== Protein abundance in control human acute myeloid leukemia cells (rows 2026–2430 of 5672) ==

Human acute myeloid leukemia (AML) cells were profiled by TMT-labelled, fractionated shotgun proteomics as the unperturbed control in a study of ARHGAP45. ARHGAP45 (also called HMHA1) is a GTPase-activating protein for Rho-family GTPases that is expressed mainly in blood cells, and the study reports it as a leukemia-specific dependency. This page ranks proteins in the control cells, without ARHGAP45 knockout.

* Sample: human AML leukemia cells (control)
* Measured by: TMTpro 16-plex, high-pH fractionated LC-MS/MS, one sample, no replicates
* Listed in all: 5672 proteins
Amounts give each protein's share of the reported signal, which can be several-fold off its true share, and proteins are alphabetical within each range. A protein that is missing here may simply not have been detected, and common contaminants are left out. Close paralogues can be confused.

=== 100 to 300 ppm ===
A0A024QYS2 (Transmembrane 9 superfamily member); A0A140VJL0 (3-hydroxyisobutyryl-CoA hydrolase, mitochondrial); A0A140VK39 (Protein phosphatase methylesterase 1); A0A384MR07 (Non-specific serine/threonine protein kinase); A0A384NL74 (Epididymis secretory sperm binding protein); A8K285 (cDNA FLJ78239); A8K5D9 (cDNA FLJ77424, highly similar to Homo sapiens anillin, actin binding protein (scraps homolog, Drosophila), mRNA); A8KAH1 (Phosphatidylserine synthase); AAAS (Aladin) [Q9NRG9]; AAR2 (Protein AAR2 homolog) [Q9Y312]; AASDHPPT (L-aminoadipate-semialdehyde dehydrogenase-phosphopantetheinyl transferase) [Q9NRN7]; ACAT2 (Acetyl-CoA acetyltransferase, cytosolic) [Q9BWD1]; ACOX3 (Peroxisomal acyl-coenzyme A oxidase 3) [O15254]; ACSF3 (Malonate--CoA ligase ACSF3, mitochondrial) [A0A3B3ISK9]; ACSL5 (Long-chain-fatty-acid--CoA ligase 5) [Q9ULC5]; ADAM10 (Disintegrin and metalloproteinase domain-containing protein 10) [O14672]; AHCYL1 (Adenosylhomocysteinase) [A0A024R0A8]; AIMP2 (Aminoacyl tRNA synthase complex-interacting multifunctional protein 2) [Q13155]; AKT3 (RAC-gamma serine/threonine-protein kinase) [Q9Y243]; ALDOC (Fructose-bisphosphate aldolase C) [P09972]; ALYREF (THO complex subunit 4) [E9PB61]; ANAPC1 (Anaphase-promoting complex subunit 1) [Q9H1A4]; ANKFY1 (Rabankyrin-5) [Q9P2R3]; ANKHD1 (Ankyrin repeat and KH domain-containing protein 1) [Q8IWZ3]; AP2M1 (AP-2 complex subunit mu) [C9JPV8]; ARAF (Non-specific serine/threonine protein kinase) [A0A0S2Z3F2].
ARF6 (ADP-ribosylation factor 6) [Q6FH17]; ARHGAP35 (ARHGAP35) [A0A2X0SFV3]; ARMC8 (Armadillo repeat-containing protein 8) [Q8IUR7]; ARPC5 (Actin-related protein 2/3 complex subunit 5) [O15511]; ARRB1 (Beta-arrestin-1) [P49407]; ASCC2 (Activating signal cointegrator 1 complex subunit 2) [Q9H1I8]; ATAD5 (ATPase family AAA domain-containing protein 5) [Q96QE3]; ATE1 (Arginyl-tRNA--protein transferase 1) [A0A8I5KZ24]; ATL2 (Atlastin-2) [Q8NHH9]; ATP11B (Phospholipid-transporting ATPase IF) [Q9Y2G3]; ATP5F1D (ATP synthase F(1) complex subunit delta, mitochondrial) [P30049]; ATP6V0D1 (V-type proton ATPase subunit) [F5GYQ1]; ATRX (DNA helicase) [A4LAA3]; AZU1 (Azurocidin) [P20160]; B0S7P4 (28S ribosomal protein S18b, mitochondrial); B2R5M9 (Procollagen-lysine 5-dioxygenase); B2R7G6 (Histidine--tRNA ligase); B3KST6 (cDNA FLJ36923 fis, clone BRACE2005090, highly similar to Tetratricopeptide repeat protein 15); B3KW79 (Carboxypeptidase); B4DJB4 (Isocitrate dehydrogenase); B4DKJ0 (cDNA FLJ58539, highly similar to Keratin, type II cytoskeletal 4); B4DKM0 (cDNA FLJ51883, highly similar to Mitochondrial 39S ribosomal protein L3); B4DKP8 (cDNA FLJ52317, highly similar to tRNA-dihydrouridine synthase 2-like); B4DMM7 (cDNA FLJ59722, highly similar to Retinoblastoma-binding protein 5); B4DNR3 (cDNA FLJ52710, highly similar to Abhydrolase domain-containing protein 14B); B4DP27 (cDNA FLJ52153, highly similar to Transmembrane emp24 domain-containing protein 2).
B4DQ56 (Syndecan); B4DRL5 (cDNA FLJ60834, highly similar to Engulfment and cell motility protein 2 (CED-12 homolog A)); B4DSV8 (cDNA FLJ54146, highly similar to Growth hormone-inducible transmembrane protein); B4DZK0 (Cysteine protease); B7Z592 (Zinc finger CCCH domain-containing protein 15); B7Z6G2 (cDNA FLJ56152, highly similar to Rho guanine nucleotide exchange factor 7); BACC1 (BPTF-associated chromatin complex component 1) [Q8IXM2]; BLTP3B (Bridge-like lipid transfer protein family member 3B) [A0JNW5]; BLVRB (Flavin reductase (NADPH)) [P30043]; BRAP (BRCA1-associated protein) [J3KNN7]; BRCC3 (Lys-63-specific deubiquitinase BRCC36) [P46736]; BRD2 (Bromodomain-containing protein 2) [A0A140T9E9]; BTBD14B (BTB (POZ) domain containing 14B, isoform CRA_a) [A0A024R7E0]; BUD31 (Protein BUD31 homolog) [P41223]; BYSL (Bystin) [Q13895]; C11orf54 (Chromosome 11 open reading frame 54, isoform CRA_a) [A0A024R396]; C6orf130 (Chromosome 6 open reading frame 130, isoform CRA_b) [A0A024RCY9]; CARS2 (Probable cysteine--tRNA ligase, mitochondrial) [Q9HA77]; CASP2 (Caspase-2) [P42575]; CASP7 (Caspase-7) [P55210]; CAST (Calpastatin) [A0A0C4DGB5]; CD2AP (CD2-associated protein) [Q9Y5K6]; CDK12 (Cyclin-dependent kinase 12) [Q9NYV4]; CDKAL1 (Threonylcarbamoyladenosine tRNA methylthiotransferase) [Q5VV42]; CDV3 (Protein CDV3 homolog) [Q9UKY7]; CIAO1 (Probable cytosolic iron-sulfur protein assembly protein CIAO1) [O76071].
CIAPIN1 (Anamorsin) [Q6FI81]; CIRBP (Cold-inducible RNA-binding protein) [Q14011]; CKAP4 (Cytoskeleton-associated protein 4, isoform CRA_c) [A0A024RBH2]; CLASP1 (CLIP-associating protein 1) [Q7Z460]; CLPP (ATP-dependent Clp protease proteolytic subunit, mitochondrial) [Q16740]; COG4 (Conserved oligomeric Golgi complex subunit 4) [A0A024QZ89]; COLGALT1 (Procollagen galactosyltransferase 1) [Q8NBJ5]; COMMD4 (COMM domain-containing protein 4) [Q9H0A8]; COPG2 (Coatomer subunit gamma-2) [Q9UBF2]; CORO1B (Coronin) [A0A024R5K1]; COX7C (Cytochrome c oxidase subunit 7C, mitochondrial) [P15954]; CPNE1 (Copine-1) [B0QZ18]; CRKL (Crk-like protein) [P46109]; CSNK1D (Casein kinase I isoform delta) [H7BYT1]; CUTA (Protein CutA) [O60888]; CWC22 (Pre-mRNA-splicing factor CWC22 homolog) [Q9HCG8]; CYB5R1 (NADH-cytochrome b5 reductase 1) [Q9UHQ9]; DBT (Lipoamide acyltransferase component of branched-chain alpha-keto acid dehydrogenase complex, mitochondrial) [P11182]; DCK (Deoxycytidine kinase) [P27707]; DCP1B (mRNA-decapping enzyme 1B) [Q8IZD4]; DDX54 (ATP-dependent RNA helicase DDX54) [Q8TDD1]; DDX60 (Probable ATP-dependent RNA helicase DDX60) [A0A7P0T8Y0]; DENND10 (DENN domain-containing protein 10) [Q8TCE6]; DENR (Density-regulated protein) [O43583]; DHFR (Dihydrofolate reductase) [P00374]; DHODH (Dihydroorotate dehydrogenase (quinone), mitochondrial) [Q02127].
DHRS9 (Dehydrogenase/reductase SDR family member 9) [Q9BPW9]; DHX29 (ATP-dependent RNA helicase DHX29) [Q7Z478]; DKFZp686G04235 (NADPH--cytochrome P450 reductase) [Q63HL4]; DLST (Dihydrolipoyllysine-residue succinyltransferase component of 2-oxoglutarate dehydrogenase complex, mitochondrial) [P36957]; DNAJB12 (DnaJ homolog subfamily B member 12) [Q9NXW2]; DNAJC1 (DnaJ homolog subfamily C member 1) [Q96KC8]; DNPEP (Aspartyl aminopeptidase) [E5RIA4]; DOP1B (Protein DOP1B) [Q9Y3R5]; DPH6 (Diphthine--ammonia ligase) [Q7L8W6]; DPYD (Dihydropyrimidine dehydrogenase [NADP(+)]) [Q12882]; DRG2 (Developmentally-regulated GTP-binding protein 2) [P55039]; E5KT65 (DNA-directed RNA polymerase II subunit E); E9PSI1 (Transmembrane 9 superfamily member); EED (Polycomb protein EED) [A0A5F9ZI63]; EHHADH (Peroxisomal bifunctional enzyme) [Q08426]; EIF2B1 (Translation initiation factor eIF2B subunit alpha) [Q14232]; EIF3K (Eukaryotic translation initiation factor 3 subunit K) [Q9UBQ5]; EIF4B (Eukaryotic translation initiation factor 4B) [E7EX17]; EIF6 (Eukaryotic translation initiation factor 6) [P56537]; ELF1 (ETS-related transcription factor Elf-1) [P32519]; EML2 (Echinoderm microtubule-associated protein-like 2) [O95834]; EP400 (E1A-binding protein p400) [Q96L91]; ERAL1 (GTPase Era, mitochondrial) [O75616]; ERCC2 (General transcription and DNA repair factor IIH helicase subunit XPD) [P18074]; EXOSC8 (Exosome complex component RRP43) [Q96B26]; EXOSC9 (Exosome complex component RRP45) [Q06265].
F5H5P2 (2-oxoisovalerate dehydrogenase subunit alpha); FAF2 (FAS-associated factor 2) [Q96CS3]; FAM111A (Family with sequence similarity 111, member A, isoform CRA_a) [A0A024R4Z3]; FLJ11193 (Uncharacterized protein) [A0A024RE14]; FOCAD (Focadhesin) [Q5VW36]; FPGS (Folylpolyglutamate synthase, mitochondrial) [Q05932]; FSAF1 (40S small subunit processome assembly factor 1) [Q8NDD1]; FTSJ1 (Putative tRNA (cytidine(32)/guanosine(34)-2'-O)-methyltransferase) [A0A0S2Z5C9]; FUCA2 (Plasma alpha-L-fucosidase) [Q9BTY2]; GALNT7 (N-acetylgalactosaminyltransferase 7) [Q86SF2]; GATAD2B (Transcriptional repressor p66-beta) [Q8WXI9]; GBP2 (Guanylate-binding protein 2) [P32456]; GCS1 (Mannosyl-oligosaccharide glucosidase) [Q58F09]; GLT8D1 (Glycosyltransferase 8 domain-containing protein 1) [Q68CQ7]; GLTSCR2 (Ribosome biogenesis protein NOP53) [Q96CS0]; GMDS (GDP-mannose 4,6 dehydratase) [O60547]; GNL3L (Guanine nucleotide binding protein-like 3 (Nucleolar)-like, isoform CRA_b) [A0A6I8PS19]; GOLGA2 (Golgin subfamily A member 2) [A0A8J9BZL8]; GOT2 (Aspartate aminotransferase) [A0A024R6W0]; GPAT4 (Glycerol-3-phosphate acyltransferase 4) [Q86UL3]; GPATCH4 (G patch domain-containing protein 4) [Q5T3I0]; GPATCH8 (G patch domain-containing protein 8) [Q9UKJ3]; GPHN (Gephyrin) [Q9NQX3]; GPKOW (G-patch domain and KOW motifs-containing protein) [Q92917]; GPT2 (Alanine aminotransferase 2) [Q8TD30]; GPX1 (Glutathione peroxidase 1) [P07203].
GTF3C4 (General transcription factor 3C polypeptide 4) [Q9UKN8]; GYS1 (Glycogen [starch] synthase, muscle) [P13807]; H6PD (GDH/6PGL endoplasmic bifunctional protein) [O95479]; HAT1 (Histone acetyltransferase type B catalytic subunit) [O14929]; HAUS6 (HAUS augmin-like complex subunit 6) [Q7Z4H7]; HCCS (Holocytochrome c-type synthase) [P53701]; hCG_27698 (RNA helicase) [A0A024RAS3]; HDAC1 (Histone deacetylase) [Q6IT96]; HDAC2 (Histone deacetylase 2) [Q92769]; HEL-S-115 (SH3 domain-binding glutamic acid-rich-like protein) [V9HW48]; HELZ (Probable helicase with zinc finger domain) [P42694]; HMGA1 (High mobility group protein HMG-I/HMG-Y) [P17096]; HMOX2 (Heme oxygenase) [Q6IBP2]; HNMT (Histamine N-methyltransferase) [P50135]; HOOK3 (Protein Hook homolog 3) [Q86VS8]; HP1BP3 (Heterochromatin protein 1-binding protein 3) [Q5SSJ5]; HSDL2 (Hydroxysteroid dehydrogenase-like protein 2) [Q6YN16]; HSF1 (Heat shock factor protein 1) [E9PMQ6]; HSPC152 (Multifunctional methyltransferase subunit TRM112-like protein) [A0A024R565]; HTRA2 (Serine protease HTRA2, mitochondrial) [O43464]; IBA57 (Iron-sulfur cluster assembly factor IBA57, mitochondrial) [Q5T440]; IL3RA (Interleukin-3 receptor subunit alpha) [P26951]; ILK (Integrin-linked protein kinase) [A0A0A0MTH3]; ILVBL (2-hydroxyacyl-CoA lyase 2) [A1L0T0]; IMPA1 (Inositol monophosphatase 1) [P29218]; INTS4 (Integrator complex subunit 4) [Q96HW7].
INTS5 (Integrator complex subunit 5) [Q6P9B9]; INTS6 (Integrator complex subunit 6) [Q9UL03]; INTS8 (Integrator complex subunit 8) [Q75QN2]; IQGAP2 (IQ motif containing GTPase activating protein 2, isoform CRA_b) [A0A024RAJ8]; ITCH (E3 ubiquitin-protein ligase) [A0A590UJW8]; ITGAM (Integrin alpha-M) [P11215]; KIFBP (KIF-binding protein) [A0A1B0GUA3]; KIN (DNA/RNA-binding protein KIN17) [O60870]; KRI1 (Protein KRI1 homolog) [A0A494C108]; KTI12 (Protein KTI12 homolog) [Q96EK9]; LACTB (Serine beta-lactamase-like protein LACTB, mitochondrial) [P83111]; LAMTOR2 (Ragulator complex protein LAMTOR2) [Q9Y2Q5]; LBR (Delta(14)-sterol reductase LBR) [A0A024R3R5]; LIMS1 (LIM and senescent cell antigen-like-containing domain protein 1) [P48059]; LRCH4 (Leucine-rich repeat and calponin homology domain-containing protein 4) [O75427]; LRMP (Lymphoid-restricted membrane protein, isoform CRA_a) [A0A024RAY9]; LRRC47 (Leucine-rich repeat-containing protein 47) [Q8N1G4]; LZTFL1 (Leucine zipper transcription factor-like protein 1) [Q9NQ48]; MARCKSL1 (MARCKS-related protein) [P49006]; MARK2 (Non-specific serine/threonine protein kinase) [E9PC69]; MARS2 (Methionine--tRNA ligase, mitochondrial) [Q96GW9]; MBD4 (Methyl-CpG-binding domain protein 4) [O95243]; MCU (Calcium uniporter protein, mitochondrial) [Q8NE86]; METAP1 (Methionine aminopeptidase 1) [P53582]; METTL1 (tRNA (guanine-N(7)-)-methyltransferase) [A0A024RB62]; MGA (MAX gene-associated protein) [Q8IWI9].
MMAA (Methylmalonic aciduria type A protein, mitochondrial) [Q8IVH4]; MMS22L (Protein MMS22-like) [Q6ZRQ5]; MPP1 (55 kDa erythrocyte membrane protein) [Q00013]; MPST (3-mercaptopyruvate sulfurtransferase) [P25325]; MRPL14 (Large ribosomal subunit protein uL14m) [Q6P1L8]; MRPL22 (Large ribosomal subunit protein uL22m) [Q9NWU5]; MRPL27 (39S ribosomal protein L27, mitochondrial) [D6RAN8]; MRPL41 (Large ribosomal subunit protein mL41) [Q8IXM3]; MRPL47 (Large ribosomal subunit protein uL29m) [Q9HD33]; MRPL53 (Large ribosomal subunit protein mL53) [Q96EL3]; MRPS2 (Mitochondrial ribosomal protein S2, isoform CRA_a) [A0A024R8D4]; MRPS25 (Small ribosomal subunit protein mS25) [P82663]; MRTO4 (mRNA turnover protein 4 homolog) [Q9UKD2]; MSI2 (RNA-binding protein Musashi homolog 2) [B4DHE8]; MTMR6 (Phosphatidylinositol-3,5-bisphosphate 3-phosphatase MTMR6) [Q9Y217]; MTPAP (Poly(A) RNA polymerase, mitochondrial) [Q9NVV4]; MYOF (Myoferlin) [Q9NZM1]; NBN (Nibrin) [A6H8Y5]; NCDN (Neurochondrin) [Q9UBB6]; NCF1B (Putative neutrophil cytosol factor 1B) [A6NI72]; NCLN (BOS complex subunit NCLN) [Q969V3]; NDUFA5 (NADH dehydrogenase [ubiquinone] 1 alpha subcomplex subunit 5) [Q16718]; NDUFA6 (NADH dehydrogenase [ubiquinone] 1 alpha subcomplex subunit 6) [A0A2Y9D025]; NDUFS4 (NADH dehydrogenase [ubiquinone] iron-sulfur protein 4, mitochondrial) [O43181]; NELFE (Negative elongation factor E) [P18615]; NOM1 (Nucleolar MIF4G domain-containing protein 1) [Q5C9Z4].
NOP16 (Nucleolar protein 16) [Q9Y3C1]; NR3C1 (Glucocorticoid receptor) [E5KQF6]; NRBF2 (Nuclear receptor-binding factor 2) [Q96F24]; NSD3 (Histone-lysine N-methyltransferase NSD3) [Q9BZ95]; NT5C2 (Cytosolic purine 5'-nucleotidase) [A0A6Q8PHP0]; NT5DC1 (5'-nucleotidase domain-containing protein 1) [Q5TFE4]; OXR1 (Oxidation resistance protein 1) [Q8N573]; P3H1 (Prolyl 3-hydroxylase 1) [Q32P28]; PAXBP1 (PAX3- and PAX7-binding protein 1) [Q9Y5B6]; PCCA (Propionyl-CoA carboxylase alpha chain, mitochondrial) [P05165]; PCMT1 (Protein-L-isoaspartate(D-aspartate) O-methyltransferase) [P22061]; PDAP1 (28 kDa heat- and acid-stable phosphoprotein) [Q13442]; PDCD5 (Programmed cell death protein 5) [O14737]; PDCL3 (Phosducin-like protein 3) [Q9H2J4]; PDLIM7 (PDZ and LIM domain protein 7) [Q9NR12]; PDXK (Pyridoxal kinase) [O00764]; PGP (Glycerol-3-phosphate phosphatase) [A6NDG6]; PHF6 (PHD finger protein 6) [A0A0D9SGE8]; PIGS (GPI-anchor transamidase component PIGS) [Q96S52]; PIK3R1 (Phosphatidylinositol 3-kinase regulatory subunit alpha) [P27986]; PIP4K2A (Phosphatidylinositol 5-phosphate 4-kinase type-2 alpha) [P48426]; PIP4K2B (Phosphatidylinositol 5-phosphate 4-kinase type-2 beta) [P78356]; PLEKHO2 (Pleckstrin homology domain-containing family O member 2) [Q8TD55]; PLIN2 (Perilipin-2) [Q99541]; PLRG1 (Pleiotropic regulator 1) [O43660]; POLD2 (DNA polymerase delta subunit 2) [P49005].
POLDIP2 (Polymerase delta-interacting protein 2) [Q9Y2S7]; POLR2L (DNA-directed RNA polymerases I, II, and III subunit RPABC5) [P62875]; PPFIBP1 (Liprin-beta-1) [Q86W92]; PPP1R8 (Nuclear inhibitor of protein phosphatase 1) [Q12972]; PPT1 (Palmitoyl-protein thioesterase 1) [A0A286YFF7]; PRC1 (Protein regulator of cytokinesis 1, isoform CRA_e) [A0A024RC67]; PREB (Guanine nucleotide-exchange factor SEC12) [Q9HCU5]; PRORP (Mitochondrial ribonuclease P catalytic subunit) [O15091]; PRPS1 (Ribose-phosphate pyrophosphokinase 1) [B1ALA9]; PRPS2 (Ribose-phosphate pyrophosphokinase 2) [P11908]; PSMD14 (26S proteasome non-ATPase regulatory subunit 14) [O00487]; PSMD8 (26S proteasome non-ATPase regulatory subunit 8) [P48556]; PUM2 (PUM2 protein) [B7ZL34]; PYCR1 (Pyrroline-5-carboxylate reductase 1, mitochondrial) [P32322]; PYCR2 (Pyrroline-5-carboxylate reductase) [A0A0S2Z5U6]; Q53EY5 (Mortality factor 4-like protein 2); Q53FP3 (Cysteine desulfurase, mitochondrial); Q59GT6 (Geranylgeranyl transferase type-2 subunit beta); Q5U043 (S-(hydroxymethyl)glutathione dehydrogenase); Q5U0L9 (Homer homolog 3 (Drosophila)); Q86U75 (Dihydropyrimidinase-related protein 2); Q9HBB9 (HC56); Q9P1R6 (Proteasome assembly chaperone 2); QKI (KH domain-containing RNA-binding protein QKI) [Q96PU8]; QNG1 (Queuosine 5'-phosphate N-glycosylase/hydrolase) [Q5T6V5]; QTRT1 (Queuine tRNA-ribosyltransferase catalytic subunit 1) [Q9BXR0].
RAB44 (Ras-related protein Rab-44) [Q7Z6P3]; RAB5B (Ras-related protein Rab-5B) [P61020]; RAB6B (Ras-related protein Rab-6B) [Q9NRW1]; RABGAP1L (Rab GTPase-activating protein 1-like) [A0A804HKD7]; RAC2 (Ras-related C3 botulinum toxin substrate 2 (Rho family, small GTP binding protein Rac2), isoform CRA_a) [A0A024R1P2]; RAD23A (UV excision repair protein RAD23 homolog A) [P54725]; RAP1A (Ras-related protein Rap-1A) [P62834]; RASSF2 (Ras association domain-containing protein 2) [P50749]; RBIS (Ribosomal biogenesis factor) [A0A087WWE7]; RBM12B (RNA-binding protein 12B) [B9ZVT1]; RBM4 (RNA-binding protein 4) [E9PB51]; RBM5 (RNA binding motif protein 5, isoform CRA_a) [A0A024R2U6]; RBPJ (Recombining-binding protein suppressor of hairless) [A0A7P0TBJ4]; RCN1 (Reticulocalbin-1) [Q15293]; RCN2 (Reticulocalbin-2) [Q14257]; RFC2 (Replication factor C subunit 2) [P35250]; RGS10 (Regulator of G-protein signaling 10) [O43665]; RIPK1 (Receptor-interacting serine/threonine-protein kinase 1) [Q13546]; RMND1 (Required for meiotic nuclear division protein 1 homolog) [Q9NWS8]; RNF214 (RING finger protein 214) [Q8ND24]; RP2 (Protein XRP2) [O75695]; RPL13 (Large ribosomal subunit protein eL13) [P26373]; RPL27 (60S ribosomal protein L27) [E4W6B6]; RPL31 (Large ribosomal subunit protein eL31) [P62899]; RPS14 (40S ribosomal protein S14) [A0A2R8Y811]; RPS4Y1 (Small ribosomal subunit protein eS4, Y isoform 1) [P22090].
RREB1 (Ras responsive element binding protein 1, isoform CRA_a) [A0A024QZU8]; RSRC1 (Serine/Arginine-related protein 53) [Q96IZ7]; SCAMP4 (Secretory carrier-associated membrane protein 4) [Q969E2]; SCD (Stearoyl-CoA desaturase) [O00767]; SEC13 (Protein SEC13 homolog) [P55735]; SEC22B (Vesicle-trafficking protein SEC22b) [O75396]; SEC62 (Translocation protein SEC62) [Q99442]; SEPTIN11 (Septin) [D6RER5]; SETDB1 (Histone-lysine N-methyltransferase SETDB1) [Q15047]; SF3B6 (Splicing factor 3B subunit 6) [Q9Y3B4]; SFSWAP (Splicing factor, suppressor of white-apricot homolog) [Q12872]; SLC30A1 (Proton-coupled zinc antiporter SLC30A1) [Q9Y6M5]; SLX9 (Ribosome biogenesis protein SLX9 homolog) [Q9NSI2]; SNRPA1 (U2 small nuclear ribonucleoprotein A') [P09661]; SNRPD1 (Small nuclear ribonucleoprotein Sm D1) [P62314]; SNRPE (Small nuclear ribonucleoprotein E) [P62304]; SNRPG (Small nuclear ribonucleoprotein G) [Q49AN9]; SNTB1 (Beta-1-syntrophin) [Q13884]; SNX9 (Sorting nexin) [A0A7P0T8D4]; SPC25 (Kinetochore protein Spc25) [Q9HBM1]; SPCS3 (Signal peptidase complex subunit 3) [D3DP46]; SPG21 (Maspardin) [Q9NZD8]; SRA1 (Steroid receptor RNA activator 1, isoform CRA_a) [B3KNT3]; SRGAP2 (SLIT-ROBO Rho GTPase-activating protein 2) [O75044]; SRSF11 (Serine/arginine-rich-splicing factor 11) [Q5T760]; SSU72 (RNA polymerase II subunit A C-terminal domain phosphatase SSU72) [Q9NP77].
STAU1 (Double-stranded RNA-binding protein Staufen homolog 1) [O95793]; STX18 (Syntaxin-18) [Q9P2W9]; STX5 (Syntaxin-5) [Q13190]; STXBP3 (Syntaxin-binding protein 3) [O00186]; SUMO3 (Small ubiquitin-related modifier 3) [A8MU27]; SUZ12 (Polycomb protein SUZ12) [Q15022]; TACC1 (Transforming acidic coiled-coil-containing protein 1) [O75410]; TACC3 (Transforming acidic coiled-coil-containing protein 3) [Q9Y6A5]; TANGO6 (Transport and Golgi organization protein 6 homolog) [Q9C0B7]; TAPBP (Tapasin) [A0A0G2JH37]; TARDBP (TAR DNA-binding protein 43) [K7EN94]; TBC1D2B (TBC1 domain family member 2B) [Q9UPU7]; TBC1D5 (TBC1 domain family, member 5, isoform CRA_b) [A0A024R2J9]; TDRD7 (Tudor domain-containing protein 7) [Q8NHU6]; TEFM (Transcription elongation factor, mitochondrial) [Q96QE5]; THNSL1 (Threonine synthase-like 1) [Q8IYQ7]; THOC1 (THO complex subunit 1) [Q96FV9]; THOC5 (THO complex subunit 5) [Q13769]; THUMPD1 (THUMP domain-containing protein 1) [Q9NXG2]; TIMM13 (Mitochondrial import inner membrane translocase subunit Tim13) [Q9Y5L4]; TIMM50 (Mitochondrial import inner membrane translocase subunit TIM50) [Q3ZCQ8]; TIMMDC1 (Complex I assembly factor TIMMDC1, mitochondrial) [Q9NPL8]; TMEM126B (Complex I assembly factor TMEM126B, mitochondrial) [Q8IUX1]; TMEM214 (TMEM214 protein) [B3LEU8]; TNKS1BP1 (182 kDa tankyrase-1-binding protein) [Q9C0C2]; TPM4 (Tropomyosin alpha-4 chain) [P67936].
TPMT (Thiopurine S-methyltransferase) [Q9BS45]; TRAPPC4 (Trafficking protein particle complex subunit 4) [Q9Y296]; TRIM24 (Tripartite motif-containing 24, isoform CRA_a) [A0A024R784]; TRIR (Telomerase RNA component interacting RNase) [Q9BQ61]; TRUB1 (Pseudouridylate synthase TRUB1) [Q8WWH5]; TTC27 (Tetratricopeptide repeat protein 27) [Q6P3X3]; TTF2 (Transcription termination factor 2) [Q9UNY4]; TUBA4A (Tubulin alpha-4A chain) [P68366]; TXN2 (Thioredoxin, mitochondrial) [Q99757]; TXNDC12 (Thioredoxin domain-containing protein 12) [O95881]; U2AF1 (Splicing factor U2AF 35 kDa subunit) [Q01081]; UBA5 (Ubiquitin-like modifier-activating enzyme 5) [Q9GZZ9]; UBE2D3 (Ubiquitin-conjugating enzyme E2D 3 (UBC4/5 homolog, yeast), isoform CRA_a) [A0A024RDH2]; UBE2E1 (Ubiquitin-conjugating enzyme E2 E1) [P51965]; UNC93B1 (Protein unc-93 homolog B1) [Q9H1C4]; URI1 (Unconventional prefoldin RPB5 interactor 1) [O94763]; UTP15 (U3 small nucleolar RNA-associated protein 15 homolog) [Q8TED0]; UTP3 (Something about silencing protein 10) [Q9NQZ2]; UXT (Protein UXT) [Q9UBK9]; VIPAS39 (Spermatogenesis-defective protein 39 homolog) [G3V4K3]; VPS16 (Vacuolar protein sorting-associated protein 16 homolog) [Q9H269]; VPS33B (Vacuolar protein sorting 33-like protein B isoform 1) [A0A0S2Z577]; VPS53 (Vacuolar protein sorting-associated protein 53 homolog) [Q5VIR6]; WAC (WW domain-containing adapter protein with coiled-coil) [A0A7P0T961]; WARS2 (Tryptophan--tRNA ligase, mitochondrial) [Q9UGM6]; WDR18 (WD repeat-containing protein 18) [Q9BV38].
WDR48 (WD repeat-containing protein 48) [A0A024R2L1]; WDR6 (WD repeat-containing protein 6) [A0A087X295]; WDR74 (WD repeat-containing protein 74) [Q6RFH5]; XAB2 (Pre-mRNA-splicing factor SYF1) [Q9HCS7]; XRCC1 (X-ray repair complementing defective repair in Chinese hamster cells 1, isoform CRA_b) [A0A024R0S8]; XRCC4 (X-ray repair complementing defective repair in Chinese hamster cells 4, isoform CRA_c) [A0A024RAL0]; YARS2 (Tyrosine--tRNA ligase, mitochondrial) [Q9Y2Z4]; YBX1 (Y-box-binding protein 1) [P67809]; YTHDC2 (3'-5' RNA helicase YTHDC2) [Q9H6S0]; ZMYND8 (Protein kinase C-binding protein 1) [A0A087WVZ6]; ZNF281 (Zinc finger protein 281) [Q9Y2X9]; ZNF622 (Cytoplasmic 60S subunit biogenesis factor ZNF622) [Q969S3]; ZNF706 (Zinc finger protein 706) [Q9Y5V0]; ZPR1 (Zinc finger protein ZPR1) [H7BZM7]; ZWINT (ZW10 interactor, isoform CRA_b) [A0A024QZN5].